## Amygdala metabolites in germ-free versus conventional male mice at ZT11

Germ-free mice are raised in isolators and have never been colonized by microbes. Conventional mice have a normal gut microbiota. The amygdala of adult males was collected at Zeitgeber time 11, near the end of the light phase, and analyzed by untargeted negative-mode LC-MS.

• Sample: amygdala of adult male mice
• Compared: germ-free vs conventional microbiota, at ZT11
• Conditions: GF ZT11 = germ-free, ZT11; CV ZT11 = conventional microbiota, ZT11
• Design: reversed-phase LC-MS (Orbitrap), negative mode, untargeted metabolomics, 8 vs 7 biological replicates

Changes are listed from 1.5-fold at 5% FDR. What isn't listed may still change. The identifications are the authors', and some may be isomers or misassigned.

Of 105 compounds compared, 2 were higher and none lower in “GF ZT11” than in “CV ZT11”.

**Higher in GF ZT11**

| Compound | Fold change | Replicates agreeing |
| --- | --- | --- |
| Imidazole | 3.1x | 8/8 |
| Pipecolic acid | 2.1x | 8/8 |

Imidazole and pipecolic acid are higher in germ-free mice. Pipecolic acid is a lysine breakdown product that can come from both host and bacterial metabolism. Germ-free and conventional mice also differ in housing and sterilized diet, not only in their microbes.